lpqH, Lipoprotein LpqH in Mycobacterium tuberculosis [P9WK61]

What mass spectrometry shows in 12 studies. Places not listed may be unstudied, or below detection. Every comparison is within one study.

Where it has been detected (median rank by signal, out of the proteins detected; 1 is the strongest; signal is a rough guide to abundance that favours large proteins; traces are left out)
• cultured cells — #300 of 2000 (11 studies, middle half 130 to 340)

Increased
• cell lysate of Mycobacterium tuberculosis clinical isolate S169 cultures | acid stress pH 4.5 vs pH 6.5 | 1.5-fold (n=3)
• culture filtrate of Mycobacterium tuberculosis clinical isolate S169 cultures | acid stress pH 4.5 vs pH 6.5 | 1.8-fold (n=3)

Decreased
• Mycobacterium tuberculosis H37Ra cells grown in 7H9 medium with OADC | corramycin (0.125x MIC, 5 d) vs DMSO | 1.6-fold (n=4)
• cell pellets of Mycobacterium tuberculosis cultures | streptomycin and telaprevir vs streptomycin alone | 1.7-fold (n=3)